Title: CPT2 (Carnitine palmitoyltransferase 2), Canis lupus [F1Q154]

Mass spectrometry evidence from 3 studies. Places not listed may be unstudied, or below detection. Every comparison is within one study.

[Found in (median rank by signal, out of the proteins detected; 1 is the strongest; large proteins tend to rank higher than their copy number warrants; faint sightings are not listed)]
endothelial colony-forming cells; #1800 of 7200 (1 study)
mammary tumor; #1000 of 2000 (1 study)

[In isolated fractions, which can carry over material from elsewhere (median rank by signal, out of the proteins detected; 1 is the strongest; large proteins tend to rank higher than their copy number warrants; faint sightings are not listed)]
cecum, mucus; #320 of 2700 (1 study)
distal colon, mucus; #500 of 3600 (1 study)
jejunum, mucus; #510 of 3500 (1 study)
proximal colon, mucus; #500 of 3200 (1 study)
ileum, mucus; #560 of 3100 (1 study)
duodenum, mucus; #580 of 3300 (1 study)